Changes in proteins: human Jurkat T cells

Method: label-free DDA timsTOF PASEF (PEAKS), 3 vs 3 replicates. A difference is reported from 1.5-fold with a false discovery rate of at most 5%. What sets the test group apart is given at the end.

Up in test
- BAG3 – BAG family molecular chaperone regulator 3: 13-fold, q=0.02
- SERPINH1 – Serpin H1: 8.2-fold, q=0.01
- HSPA1A – Heat shock 70 kDa protein 1A: 4.9-fold, q=8e-05
- DNAJB1 – DnaJ homolog subfamily B member 1: 2.7-fold, q=0.05
- PSMD11 – 26S proteasome non-ATPase regulatory subunit 11: 2.2-fold, q=0.01
- HSPH1 – Heat shock protein 105 kDa: 2.2-fold, q=0.006

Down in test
- GCN1 – Stalled ribosome sensor GCN1: 50-fold, q=0.02
- DNTT – DNA nucleotidylexotransferase: 10-fold, q=0.05
- SNAP23 – Synaptosomal-associated protein 23: 9-fold, q=0.01
- PDS5A – Sister chromatid cohesion protein PDS5 homolog A: 5.2-fold, q=0.006
- RIF1 – Telomere-associated protein RIF1: 4.4-fold, q=0.03
- RNF213 – E3 ubiquitin-protein ligase RNF213: 4.3-fold, q=0.01
- XPO5 – Exportin-5: 3.8-fold, q=0.02
- NCAPD3 – Condensin-2 complex subunit D3: 3.5-fold, q=0.04
- NUP214 – Nuclear pore complex protein Nup214: 3.5-fold, q=0.007
- PDHB – Pyruvate dehydrogenase E1 component subunit beta, mitochondrial: 3.4-fold, q=0.006
- NDUFS1 – NADH-ubiquinone oxidoreductase 75 kDa subunit, mitochondrial: 2.9-fold, q=0.04
- DHX30 – ATP-dependent RNA helicase DHX30: 2.9-fold, q=0.03
- POLD1 – DNA polymerase delta catalytic subunit: 2.7-fold, q=0.04
- NSUN2 – RNA cytosine C(5)-methyltransferase NSUN2: 2.4-fold, q=0.01
- MKI67 – Proliferation marker protein Ki-67: 2.2-fold, q=0.02
- CDK6 – Cyclin-dependent kinase 6: 2-fold, q=0.04

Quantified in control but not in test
- PARP14 – Protein mono-ADP-ribosyltransferase PARP14: 3/3 replicates
- ZBED4 – Zinc finger BED domain-containing protein 4: 3/3 replicates
- FANCI – Fanconi anemia group I protein: 3/3 replicates
- SUGP2 – SURP and G-patch domain-containing protein 2: 3/3 replicates
- DTX3L – E3 ubiquitin-protein ligase DTX3L: 3/3 replicates
- MYB – Transcriptional activator Myb: 3/3 replicates
- UBASH3B – Ubiquitin-associated and SH3 domain-containing protein B: 3/3 replicates
- SLIRP – SRA stem-loop-interacting RNA-binding protein, mitochondrial: 3/3 replicates
- IVNS1ABP – Influenza virus NS1A-binding protein: 3/3 replicates
- CIP2A – Protein CIP2A: 3/3 replicates
- KNOP1 – Lysine-rich nucleolar protein 1: 3/3 replicates
- CD99 – CD99 antigen: 3/3 replicates
- SKA3 – Spindle and kinetochore-associated protein 3: 3/3 replicates
- CAND2 – Cullin-associated NEDD8-dissociated protein 2: 3/3 replicates
- ZKSCAN1 – Zinc finger protein with KRAB and SCAN domains 1: 3/3 replicates
- BRAT1 – Integrator complex assembly factor BRAT1: 3/3 replicates
- NDC80 – Kinetochore protein NDC80 homolog: 3/3 replicates

The comparison: C646 (20 µM) vs DMSO. Jurkat cells, a human acute T-cell leukemia line, were treated with 20 µM C646 or with the DMSO vehicle, and whole-cell protein levels were compared by label-free mass spectrometry. C646 is a small-molecule inhibitor of the histone acetyltransferases p300 and CBP, transcriptional coactivators that acetylate histones and many transcription factors. It carries an electrophilic group that can react with cysteines, and it was profiled here alongside other electrophilic compounds.

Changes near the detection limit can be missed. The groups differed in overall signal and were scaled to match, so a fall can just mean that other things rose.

The proteins that rise are mainly heat-shock chaperones and co-chaperones (BAG3, HSPA1A, DNAJB1, HSPH1) together with SERPINH1 (HSP47), a pattern typical of HSF1 activation by proteotoxic or electrophilic stress. On the falling side are proliferation and DNA replication proteins (MKI67, CDK6, POLD1, FANCI), and the transcription factor MYB was not detected after treatment. C646 is chemically reactive and has off-target effects, so not every change need stem from p300/CBP inhibition.